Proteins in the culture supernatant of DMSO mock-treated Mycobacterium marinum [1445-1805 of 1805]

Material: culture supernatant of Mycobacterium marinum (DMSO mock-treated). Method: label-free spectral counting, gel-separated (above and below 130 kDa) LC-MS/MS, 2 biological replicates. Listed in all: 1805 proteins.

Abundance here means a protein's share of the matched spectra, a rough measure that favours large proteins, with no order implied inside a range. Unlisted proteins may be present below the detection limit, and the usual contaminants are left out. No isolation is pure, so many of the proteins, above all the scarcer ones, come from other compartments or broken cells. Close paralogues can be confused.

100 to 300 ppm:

| Gene | Protein |
| --- | --- |
| ald | Alanine dehydrogenase |
| cpfC | Coproporphyrin III ferrochelatase |
| cyp140A5 | Cytochrome P450 140A5 Cyp140A5 |
| cyp143A4 | Cytochrome P450 143A4 Cyp143A4 |
| deoC | Deoxyribose-phosphate aldolase |
| dnaE1 | DNA polymerase III subunit alpha |
| echA2 | Enoyl-CoA hydratase EchA2 |
| echA7 | Enoyl-CoA hydratase EchA7 |
| ephA | Epoxide hydrolase EphA |
| fbiB | Bifunctional F420 biosynthesis protein FbiB |
| glgC | Glucose-1-phosphate adenylyltransferase |
| glnH | Glutamine-binding lipoprotein GlnH |
| hemE | Uroporphyrinogen decarboxylase |
| hisH | Imidazole glycerol phosphate synthase subunit HisH |
| ispF | 2-C-methyl-D-erythritol 2,4-cyclodiphosphate synthase |
| lpqT | Conserved lipoprotein LpqT |
| mak | Maltokinase |
| mce3D_1 | MCE-family protein Mce3D_1 |
| MMAR_0051 | TIGR03084 family protein |
| MMAR_0067 | Conserved hypothetical membrane protein |
| MMAR_0215 | Glutamine-transport transmembrane protein ABC transporter |
| MMAR_0376 | Conserved protein |
| MMAR_0408 | Transcriptional regulatory protein (Probably GntR-family) |
| MMAR_0472 | Aldehyde dehydrogenase |
| MMAR_0529 | Diacylglycerol O-acyltransferase |
| MMAR_0779 | Peptidase |
| MMAR_0789 | Conserved protein |
| MMAR_0802 | Conserved hypothetical secreted protein |
| MMAR_0867 | Glutaredoxin domain-containing protein |
| MMAR_1007 | Transcriptional regulator |
| MMAR_1175 | Oxidoreductase |
| MMAR_1211 | Chitinase |
| MMAR_1258 | Conserved hypothetical membrane protein |
| MMAR_1350 | Transcriptional regulator, TetR family |
| MMAR_1409 | DUF732 domain-containing protein |
| MMAR_1556 | Conserved hypothetical dehydrogenase |
| MMAR_1602 | Oxidoreductase GMC-type |
| MMAR_1692 | Cobalamin-independent methionine synthase MetE C-terminal/archaeal domain-containing protein |
| MMAR_1695 | Regulatory protein |
| MMAR_1725 | Transcriptional regulatory protein |
| MMAR_2035 | HRDC domain-containing protein |
| MMAR_2062 | HTH tetR-type domain-containing protein |
| MMAR_2311 | Glycosyl transferase |
| MMAR_2345 | Carboxymuconolactone decarboxylase-like domain-containing protein |
| MMAR_2430 | Nonspecific lipid-transfer protein |
| MMAR_2493 | TfuA-like core domain-containing protein |
| MMAR_2620 | CBS domain-containing protein |
| MMAR_2745 | Acyl-CoA transferase/dehydratase |
| MMAR_2826 | Conserved hypothetical membrane protein |
| MMAR_3076 | 5'-3' exonuclease |
| MMAR_3123 | Conserved protein |
| MMAR_3207 | Conserved protein |
| MMAR_3306 | GTP cyclohydrolase 1 type 2 homolog |
| MMAR_3449 | Hydrolase |
| MMAR_3773 | Conserved protein |
| MMAR_3946 | Conserved hypothetical phage protein |
| MMAR_4041 | Conserved hypothetical membrane protein |
| MMAR_4045 | Conserved protein |
| MMAR_4111 | Pyridoxamine 5'-phosphate oxidase |
| MMAR_4273 | Aminotransferase |
| MMAR_4296 | Conserved protein |
| MMAR_4841 | Nudix hydrolase domain-containing protein |
| MMAR_5014 | Gamma carbonic anhydrase family protein |
| MMAR_5131 | Glycosyl transferase |
| MMAR_5335 | Bacterial proteasome activator |
| MMAR_5381 | Rieske domain-containing protein |
| MMAR_5473 | Conserved hypothetical secreted protein |
| moeB1 | Probable adenylyltransferase/sulfurtransferase MoeZ |
| msrA | Peptide methionine sulfoxide reductase MsrA |
| murC | UDP-N-acetylmuramate--L-alanine ligase |
| nadA | Quinolinate synthase |
| nucS | Endonuclease NucS |
| obg | GTPase Obg |
| pknH_2 | non-specific serine/threonine protein kinase |
| purK | N5-carboxyaminoimidazole ribonucleotide synthase |
| pyrB | Aspartate carbamoyltransferase catalytic subunit |
| recA | Protein RecA |
| ribC | Riboflavin synthase |
| secY | Protein translocase subunit SecY |
| trxB1 | Thioredoxin |
| viuB | Mycobactin utilization protein ViuB |

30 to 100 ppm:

| Gene | Name |
| --- | --- |
| accD2 | Acetyl-/propionyl-CoA carboxylase (Beta subunit) AccD2 |
| ahpD | Alkyl hydroperoxide reductase AhpD |
| amiD | Amidase, AmiD |
| argF | Ornithine carbamoyltransferase |
| atpC | ATP synthase epsilon chain |
| atpE | ATP synthase subunit c |
| ceoC | Trk system potassium uptake protein TrkA |
| cfp6 | Low molecular weight protein antigen 6, Cfp6 |
| corA | Magnesium transport protein CorA |
| cydA | Integral membrane cytochrome D ubiquinol oxidase (Subunit I) CydA |
| dapF | Diaminopimelate epimerase |
| def | Peptide deformylase |
| dgt | Deoxyguanosinetriphosphate triphosphohydrolase-like protein |
| echA8_2 | Enoyl-CoA hydratase, EchA8_2 |
| echA8_6 | Enoyl-CoA hydratase, EchA8_6 |
| ephD_1 | Short-chain dehydrogenase EphD_1 |
| era | GTPase Era |
| eutB | Ethanolamine ammonia-lyase large subunit |
| fabH | Mycobacterial beta-ketoacyl-[acyl-carrier-protein] synthase III |
| fadD14_1 | Long-chain-fatty-acid--CoA ligase FadD13 |
| fadE1 | Acyl-CoA dehydrogenase FadE1 |
| fadE12_3 | Acyl-CoA dehydrogenase FadE12_3 |
| fadE13 | Acyl-CoA dehydrogenase FadE13 |
| fadE7 | Acyl-CoA dehydrogenase FadE7 |
| far | Alpha-methylacyl-CoA racemase |
| fatA | Acyl-ACP thioesterase, FatA |
| fprA_1 | ferredoxin--NADP(+) reductase |
| gabT_1 | 4-aminobutyrate aminotransferase GabT_1 |
| galE2 | UDP-glucose 4-epimerase GalE2 |
| galE3 | UDP-glucose 4-epimerase, GalE3 |
| galE6 | UDP-glucose 4-epimerase, GalE6 |
| ggtA | Bifunctional acylase, GgtA |
| hemC | Porphobilinogen deaminase |
| hemN | Heme chaperone HemW |
| hisF | Imidazole glycerol phosphate synthase subunit HisF |
| hns | Histone-like protein Hns |
| hypB | Nickel cation-binding GTPase, HypB |
| idsA2 | Geranylgeranyl pyrophosphate synthetase IdsA2 |
| iunH | Inosine-uridine nucleoside hydrolase, IunH |
| lepA | Elongation factor 4 |
| lipI | Lipase LipI |
| lipL | Conserved hypothetical esterase LipL |
| lppL | Conserved lipoprotein LppL |
| lppM | Conserved lipoprotein LppM |
| lppS | Conserved lipoprotein LppS |
| lppW | Conserved alanine rich lipoprotein LppW |
| lpqB | Lipoprotein LpqB |
| lpqF | Conserved hypothetical lipoprotein LpqF |
| lprE | Lipoprotein LprE |
| lprQ | Conserved lipoprotein LprQ |
| ltp1_1 | Lipid-transfer protein Ltp1_1 |
| ltp4 | Lipid transfer protein or keto acyl-CoA thiolase Ltp4 |
| mapA | Methionine aminopeptidase |
| mce4A | MCE-family protein Mce4A |
| merB | Alkylmercury lyase |
| metXA | Homoserine O-acetyltransferase |
| metZ | O-succinylhomoserine sulfhydrylase |
| MMAR_0030 | Shortchain dehydrogenase |
| MMAR_0064 | Hydrolase |
| MMAR_0066 | Transcription regulator PadR N-terminal domain-containing protein |
| MMAR_0078 | Glutathione peroxidase |
| MMAR_0224 | Transcriptional regulatory protein |
| MMAR_0313 | O-methyltransferase |
| MMAR_0345 | Transcriptional regulatory protein |
| MMAR_0349 | Oxidoreductase |
| MMAR_0357 | Putative S-adenosyl-L-methionine-dependent methyltransferase MMAR_0357 |
| MMAR_0361 | Quinone oxidoreductase |
| MMAR_0418 | Conserved Mce associated membrane protein |
| MMAR_0467 | Uncharacterized protein |
| MMAR_0539 | Putative S-adenosyl-L-methionine-dependent methyltransferase MMAR_0539 |
| MMAR_0548 | Conserved protein |
| MMAR_0561 | Uncharacterized protein |
| MMAR_0566 | Enoyl reductase (ER) domain-containing protein |
| MMAR_0605 | Conserved protein |
| MMAR_0824 | Xylose isomerase-like TIM barrel domain-containing protein |
| MMAR_0839 | Conserved membrane protein MmpS-family |
| MMAR_0871 | Histidine phosphatase family protein |
| MMAR_0892 | Glyoxalase |
| MMAR_0926 | PPE family protein |
| MMAR_0944 | Sigma 54 modulation/S30EA ribosomal protein C-terminal domain-containing protein |
| MMAR_0959 | Nitroreductase |
| MMAR_0987 | Carbohydrate kinase |
| MMAR_1001 | Acyl-CoA dehydrogenase |
| MMAR_1042 | Conserved protein |
| MMAR_1069 | Putative S-adenosyl-L-methionine-dependent methyltransferase MMAR_1069 |
| MMAR_1076 | Conserved protein |
| MMAR_1164 | Methyltransferase |
| MMAR_1168 | Conserved hypothetical GTP/ATP-binding protein |
| MMAR_1194 | Uncharacterized protein |
| MMAR_1231 | RNA pseudouridylate synthase |
| MMAR_1286 | TobH protein |
| MMAR_1308 | Conserved protein |
| MMAR_1384 | DUF2652 domain-containing protein |
| MMAR_1441 | Knr4/Smi1-like domain-containing protein |
| MMAR_1515 | Conserved hypothetical membrane protein |
| MMAR_1635 | Transcriptional regulatory protein (TetR-family) |
| MMAR_1720 | Conserved protein |
| MMAR_1755 | Glycosyl transferase |
| MMAR_1808 | ANTAR domain-containing protein |
| MMAR_1843 | Conserved hypothetical membrane protein |
| MMAR_1896 | Uncharacterized protein |
| MMAR_1901 | Trehalose import ATP-binding protein SugC |
| MMAR_1929 | Transcriptional regulatory protein (Probably Lrp/AsnC-family) |
| MMAR_1980 | Conserved membrane protein |
| MMAR_1996 | Trans-2,3-dihydro-3-hydroxyanthranilate isomerase |
| MMAR_2015 | Conserved protein |
| MMAR_2042 | peptide-methionine (R)-S-oxide reductase |
| MMAR_2050 | Conserved hypothetical membrane protein |
| MMAR_2083 | Conserved protein |
| MMAR_2084 | 2-nitropropane dioxygenase |
| MMAR_2086 | Oxidoreductase |
| MMAR_2093 | Nudix hydrolase domain-containing protein |
| MMAR_2150 | Esterase (Alpha-beta hydrolase superfamily) |
| MMAR_2155 | Conserved membrane glycine rich protein |
| MMAR_2162 | Transglutaminase-like domain-containing protein |
| MMAR_2187 | Beta-lactamase |
| MMAR_2197 | Secreted protein |
| MMAR_2228 | Nucleotide-binding protein MMAR_2228 |
| MMAR_2234 | Phospholipid/glycerol acyltransferase domain-containing protein |
| MMAR_2236 | Conserved hypothetical membrane protein |
| MMAR_2244 | Transcriptional regulatory protein (Probably GntR-family) |
| MMAR_2279 | ATP-binding protein ABC transporter |
| MMAR_2298 | Two-component regulator-receiver domain |
| MMAR_2323 | Conserved hypothetical transmembrane protein |
| MMAR_2354 | Diacylglycerol O-acyltransferase |
| MMAR_2454 | Guanylate cyclase domain-containing protein |
| MMAR_2505 | NUDIX hydrolase |
| MMAR_2568 | Alpha-1,4 glucan phosphorylase |
| MMAR_2574 | Sugar transporter |
| MMAR_2577 | STAS/SEC14 domain-containing protein |
| MMAR_2580 | Uncharacterized protein |
| MMAR_2590 | HTH OST-type domain-containing protein |
| MMAR_2611 | DUF1254 domain-containing protein |
| MMAR_2649 | diacylglycerol O-acyltransferase |
| MMAR_2705 | Conserved hypothetical regulatory protein |
| MMAR_2706 | Conserved protein |
| MMAR_2757 | Uncharacterized protein |
| MMAR_2791 | Putative S-adenosyl-L-methionine-dependent methyltransferase MMAR_2791 |
| MMAR_2796 | CinA-like protein |
| MMAR_2831 | Transcriptional regulator |
| MMAR_2837 | Lipoprotein |
| MMAR_2838 | Uncharacterized protein |
| MMAR_2906 | Conserved hypothetical membrane protein |
| MMAR_2938 | Nitroreductase |
| MMAR_3066 | Transmembrane protein |
| MMAR_3074 | Peptidase |
| MMAR_3094 | tRNA (adenine(58)-N(1))-methyltransferase TrmI |
| MMAR_3114 | Conserved protein |
| MMAR_3142 | Transcriptional regulatory protein (Possibly TetR-family) |
| MMAR_3210 | Conserved regulatory protein |
| MMAR_3226 | 1-acylglycerol-3-phosphate O-acyltransferase |
| MMAR_3228 | Anion-transporting ATPase |
| MMAR_3230 | Polyketide cyclase / dehydrase and lipid transport |
| MMAR_3241 | Conserved transmembrane protein |
| MMAR_3276 | Alternative RNA polymerase sigma factor |
| MMAR_3304 | RNase H type-1 domain-containing protein |
| MMAR_3335 | PucR family transcriptional regulator |
| MMAR_3358 | Conserved hypothetical proline rich protein |
| MMAR_3375 | Luciferase-like domain-containing protein |
| MMAR_3384 | Conserved hypothetical hydroxylase |
| MMAR_3394 | Oxidoreductase |
| MMAR_3405 | non-specific serine/threonine protein kinase |
| MMAR_3413 | Oxidoreductase |
| MMAR_3423 | Conserved hypothetical transcriptional regulatory protein |
| MMAR_3434 | Uncharacterized protein |
| MMAR_3435 | Conserved hypothetical membrane protein |
| MMAR_3487 | Nitroreductase domain-containing protein |
| MMAR_3499 | Flavodoxin oxidoreductase |
| MMAR_3514 | Oxidoreductase |
| MMAR_3519 | Transcriptional regulatory protein (Probably TetR-family) |
| MMAR_3556 | Putative succinate-semialdehyde dehydrogenase [NADP(+)] 2 |
| MMAR_3595 | Nucleotidyl transferase AbiEii/AbiGii toxin family protein |
| MMAR_3596 | HIRAN domain-containing protein |
| MMAR_3615 | Conserved membrane protein |
| MMAR_3700 | Short-chain membrane-associated dehydrogenase |
| MMAR_3755 | Adenylate or guanylate cyclase |
| MMAR_3815 | Uncharacterized protein |
| MMAR_3827 | Conserved protein |
| MMAR_3959 | Two-component transcriptional regulatory protein |
| MMAR_3965 | aldehyde dehydrogenase (NAD(+)) |
| MMAR_4030 | Acyl-CoA dehydrogenase |
| MMAR_4043 | Conserved hypothetical metal-dependent hydrolase |
| MMAR_4047 | Transcriptional regulatory protein (Probably Lrp/AsnC-family) |
| MMAR_4066 | Uncharacterized protein |
| MMAR_4085 | Uncharacterized protein |
| MMAR_4096 | L-threonylcarbamoyladenylate synthase |
| MMAR_4123 | Uncharacterized protein |
| MMAR_4153 | Conserved hypothetical secreted protein |
| MMAR_4168 | ESX-1 secretion-associated protein EspD |
| MMAR_4170 | Conserved transmembrane ATP-binding protein ABC transporter |
| MMAR_4180 | Oxidoreductase |
| MMAR_4217 | Putative O-methyltransferase MMAR_4217 |
| MMAR_4315 | Oxidoreductase |
| MMAR_4342 | Guanylate cyclase |
| MMAR_4369 | Membrane glycine and proline rich protein |
| MMAR_4397 | Conserved hypothetical transmembrane protein |
| MMAR_4413 | Lactonase, 7-bladed beta-propeller |
| MMAR_4457 | Hydantoin racemase |
| MMAR_4610 | Conserved hypothetical membrane protein |
| MMAR_4613 | Lipid carrier protein or keto acyl-CoA thiolase |
| MMAR_4651 | rRNA methyltransferase |
| MMAR_4670 | Helicase XPB/Ssl2 N-terminal domain-containing protein |
| MMAR_4735 | PE-PGRS family protein |
| MMAR_4832 | Transcriptional regulatory protein (Probably TetR-family) |
| MMAR_4834 | Transcriptional regulatory protein (TetR family) |
| MMAR_4851 | Deaminase |
| MMAR_4871 | Peroxynitrite isomerase 1 |
| MMAR_4874 | Copper-sensing transcriptional repressor CsoR |
| MMAR_4901 | Zn-dependent hydrolase |
| MMAR_4926 | Dehydrogenase/reductase |
| MMAR_4927 | Dehydrogenase/reductase |
| MMAR_5036 | Short-chain type dehydrogenase/reductase |
| MMAR_5106 | Conserved hypothetical alanine and leucine-rich protein |
| MMAR_5107 | Conserved transmembrane protein rich in alanine, arginine and proline |
| MMAR_5142 | Conserved protein |
| MMAR_5184 | Conserved hypothetical regulatory protein |
| MMAR_5235 | Delta(24)-sterol reductase |
| MMAR_5252 | Oxidoreductase |
| MMAR_5274 | Conserved hypothetical membrane protein |
| MMAR_5296 | Conserved protein |
| MMAR_5305 | Histidine phosphatase family protein |
| MMAR_5307 | PE-PGRS family protein |
| MMAR_5366 | Conserved secreted protein |
| MMAR_5370 | Conserved transmembrane protein |
| MMAR_5371 | Conserved transmembrane protein |
| MMAR_5387 | Conserved hypothetical membrane protein |
| MMAR_5442 | ESX-1 secretion-associated protein EspH |
| MMAR_5485 | Membrane protein insertase YidC |
| mmpS4_2 | Conserved membrane protein MmpS4_2 |
| mnmA | tRNA-specific 2-thiouridylase MnmA |
| moeA2 | Molybdopterin molybdenumtransferase |
| moeY | Molybdopterin biosynthesis protein, MoeY |
| mog | Molybdopterin biosynthesis Mog protein |
| murD | UDP-N-acetylmuramoylalanine--D-glutamate ligase |
| murF | UDP-N-acetylmuramoyl-tripeptide--D-alanyl-D-alanine ligase |
| murI | Glutamate racemase |
| mycP3_1 | Membrane-anchored serine protease (Mycosin), MycP3_1 |
| nadE | Glutamine-dependent NAD(+) synthetase |
| nudC | NAD(+) diphosphatase |
| nuoJ | NADH-quinone oxidoreductase subunit J |
| nusB | Transcription antitermination protein NusB |
| ompA | Outer membrane protein a OmpA |
| otsB | Trehalose-phosphate phosphatase |
| pat | Aromatic amino acid aminotransferase |
| pbpA | Peptidoglycan D,D-transpeptidase PbpA |
| pcd | aldehyde dehydrogenase (NAD(+)) |
| pcnA | Poly(A) polymerase PcnA |
| pheA | Prephenate dehydratase |
| phoR | histidine kinase |
| php | Phosphotriesterase Php |
| pks5_1 | Polyketide synthase, Pks5_1 |
| ppm1A | Apolipoprotein N-acyltransferase |
| proB | Glutamate 5-kinase |
| ptrB | Protease II (Oligopeptidase B), PtrB |
| pup | Prokaryotic ubiquitin-like protein Pup |
| purU | Formyltetrahydrofolate deformylase |
| recF | DNA replication and repair protein RecF |
| recG | ATP-dependent DNA helicase RecG |
| relA | GTP diphosphokinase |
| rmlA | Glucose-1-phosphate thymidylyltransferase |
| rmlB | dTDP-glucose 4,6-dehydratase |
| rnc | Ribonuclease 3 |
| rnpA | Ribonuclease P protein component |
| rpsT | Small ribosomal subunit protein bS20 |
| ruvB | Holliday junction branch migration complex subunit RuvB |
| sdaA | L-serine dehydratase |
| sigF | Alternate RNA polymerase sigma factor SigF |
| sigK | Alternative RNA polymerase sigma factor SigK |
| tatA | Sec-independent protein translocase protein TatA |
| tex | Transcriptional accessory protein Tex |
| thyA | Thymidylate synthase |
| tmk | Thymidylate kinase |
| trmB | tRNA (guanine-N(7)-)-methyltransferase |
| trpD | Anthranilate phosphoribosyltransferase |
| tyrS | Tyrosine--tRNA ligase |
| uvrB | UvrABC system protein B |
| wcaA | Glycosyltransferase, WcaA |
| xerD | Tyrosine recombinase XerD |
| yfiH | Purine nucleoside phosphorylase |
| yrbE1A | Conserved hypothetical integral membrane protein YrbE1A |